Metabolites in culture supernatant of Populus-associated Actinobacteria bacterium OV320 grown in R2A

An actinobacterial isolate recovered from a poplar (Populus) tree was grown in liquid R2A, a low-nutrient medium made from yeast extract, peptone, casamino acids, glucose, starch and pyruvate. The culture supernatant was dried, extracted with methanol and water, and analysed by reversed-phase LC-MS/MS in positive mode. Compounds were named by matching fragment spectra to public libraries, so the list covers only molecules with reference spectra.

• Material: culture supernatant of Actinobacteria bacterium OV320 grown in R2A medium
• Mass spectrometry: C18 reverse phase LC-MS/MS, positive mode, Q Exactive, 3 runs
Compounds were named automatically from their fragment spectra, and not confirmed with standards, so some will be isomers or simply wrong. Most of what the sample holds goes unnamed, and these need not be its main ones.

Deferoxamine: identified in 3 of 3 runs; Deferrioxamine E: identified in 3 of 3 runs; Cyclo(Trp-Pro): identified in 2 of 3 runs; Dehydroxynocardamine: identified in 2 of 3 runs.

Three of the matches belong to the desferrioxamine family of hydroxamate siderophores: deferoxamine (desferrioxamine B), the cyclic desferrioxamine E and its relative dehydroxynocardamine. Actinobacteria secrete these to scavenge iron. Cyclo(Trp-Pro), also called brevianamide F, is a diketopiperazine made by many microbes, although such cyclic dipeptides can also form from peptone in the medium.